RBMS1 – Uncharacterized protein, Gallus gallus

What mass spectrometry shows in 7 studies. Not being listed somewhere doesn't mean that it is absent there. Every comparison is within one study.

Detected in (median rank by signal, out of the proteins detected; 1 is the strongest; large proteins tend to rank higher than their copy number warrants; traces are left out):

midbrain | #1300 of 5800 (1 study)
embryonic fibroblasts | #1200 of 2300 (1 study)
chondrogenic micromass culture | #1900 of 5900 (1 study)
liver | #2200 of 5300 (1 study)
DT40 cells | #2200 of 4100 (1 study)
brain | #4200 of 6300 (1 study)

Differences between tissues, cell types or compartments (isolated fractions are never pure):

migrasomes (collagen) vs cell body, in Gallus gallus embryo cells: 1.7-fold lower (n=3)
migrasomes (trypsin) vs cell body, in Gallus gallus embryo cells: 1.8-fold lower (n=2)